== C49A1.10, MARVEL domain-containing protein in Caenorhabditis elegans ==

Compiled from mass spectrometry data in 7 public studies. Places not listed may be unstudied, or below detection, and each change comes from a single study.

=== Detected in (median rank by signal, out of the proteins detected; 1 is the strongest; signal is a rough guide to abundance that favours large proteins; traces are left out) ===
- whole body  rank 2100 of 5100 (3 studies, 780 to 3100)
- whole organism  rank 2700 of 5200 (2 studies, 1800 to 3500)
- whole animal  rank 3500 of 5500 (2 studies, 2800 to 4200)